At4g01330 (non-specific serine/threonine protein kinase), Arabidopsis thaliana

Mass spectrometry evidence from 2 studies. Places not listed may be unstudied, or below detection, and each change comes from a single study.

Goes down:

• 72 h white light vs 0 h (etiolated), in whole seedlings of Arabidopsis thaliana Col-0 grown 3 days in the dark: 14× (n=3)
• 96 h white light vs 0 h (etiolated), in whole seedlings of Arabidopsis thaliana Col-0 grown 3 days in the dark: 11× (n=3)

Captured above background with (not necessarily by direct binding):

• YFP-RH3 pull-down vs untransformed control, Pst DC3000 hrcC- inoculated, in anti-GFP pull-downs from leaves of adult Arabidopsis thaliana plants inoculated with Pseudomonas syringae pv. tomato DC3000 hrcC-: quantified only in RH3 hrcC- (n=3)